Saccharomyces cerevisiae Ribose-phosphate pyrophosphokinase 3 (PRS3)

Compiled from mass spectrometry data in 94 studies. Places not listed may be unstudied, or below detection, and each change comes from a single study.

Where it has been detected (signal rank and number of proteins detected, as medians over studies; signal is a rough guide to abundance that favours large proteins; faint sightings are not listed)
- cultured cells  rank 670 of 3000 (87 studies, middle half 540 to 800)
- meiotic cells  rank 800 of 2600 (1 study)

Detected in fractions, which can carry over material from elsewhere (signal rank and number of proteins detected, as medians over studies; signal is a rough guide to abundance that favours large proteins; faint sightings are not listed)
- cultured cells, 78,000 g pellet  rank 290 of 2800 (1 study)
- cultured cells, 24,000 g pellet  rank 400 of 3400 (1 study)
- cultured cells, 12,000 g pellet  rank 460 of 3600 (1 study)
- cultured cells, vacuolar membrane  rank 400 of 2600 (1 study)
- cultured cells, cytosol  rank 500 of 2600 (1 study)
- cultured cells, 6,000 g pellet  rank 620 of 4000 (1 study)
- cultured cells, soluble fraction  rank 530 of 2700 (3 studies, 450 to 600)
- cultured cells, ribosomes  rank 520 of 1900 (1 study)
- cultured cells, insoluble fraction  rank 690 of 3000 (2 studies, 630 to 760)
- cultured cells, mitochondria  rank 710 of 3000 (1 study)
- cultured cells, chromatin  rank 910 of 4300 (2 studies, 880 to 950)
- cultured cells, 3,000 g pellet  rank 900 of 3900 (1 study)
- cultured cells, crude membranes  rank 890 of 3500 (1 study)
- cultured cells, 1,000 g pellet  rank 1100 of 3900 (1 study)

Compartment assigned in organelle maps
- cytosol  yeast cells

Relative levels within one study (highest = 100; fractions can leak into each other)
- fractions of cultured cells: whole 100, crude membranes 70, carbonate-washed membranes 33, ER membranes, Rtn1 immunoisolation 8
- fractions of cultured cells: 78,000 g pellet 100, 24,000 g pellet 80, 12,000 g pellet 73, 6,000 g pellet 68, down to 1,000 g pellet 37

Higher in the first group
- 37 °C for 30 min then recovery at 25 °C vs 25 °C — soluble fraction of Saccharomyces cerevisiae cultures — 1.7-fold (n=3)
- nitrogen limitation (C/N 50) vs carbon limitation — Saccharomyces cerevisiae chemostat cultures at dilution rate 0.2 per hour — 1.6-fold (n=2)
- 2 h recovery vs YPE growth, wild type — Saccharomyces cerevisiae cells — 1.7-fold (n=3)

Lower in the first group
- tunicamycin (4 h) vs untreated — wild-type Saccharomyces cerevisiae cells grown in SCD medium — 1.6-fold (n=4)

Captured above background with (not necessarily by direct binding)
- His-Hsc82 pull-down vs untagged strain pull-down — cobalt-affinity pull-downs from UV-irradiated Saccharomyces cerevisiae W303 cells — 3.1-fold (n=3)
- His-Hsp90-Bpa pull-down vs untagged strain pull-down — cobalt-affinity pull-downs from UV-irradiated Saccharomyces cerevisiae W303 cells — 3.4-fold (n=3)
- GFP-Atg11 pull-down vs GFP alone — anti-GFP pull-downs from phosphate-starved Saccharomyces cerevisiae cells — quantified only in Atg11 with Pho81 (n=4)

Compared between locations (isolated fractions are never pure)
- pellet vs supernatant fraction, unstressed — high-speed sedimentation fractions of cross-linked lysate of Saccharomyces cerevisiae cells expressing Myc-tagged Tpk3 — 2.7-fold lower (n=3)
- Elo3-isolated ER membranes vs whole cell lysate — Saccharomyces cerevisiae cells expressing Elo3 bait grown in SCD complete medium — 2.5-fold lower (n=3)
- Rtn1-isolated ER membranes vs whole cell lysate — Saccharomyces cerevisiae cells expressing Rtn1 bait grown in SCD complete medium — 2.4-fold lower (n=3)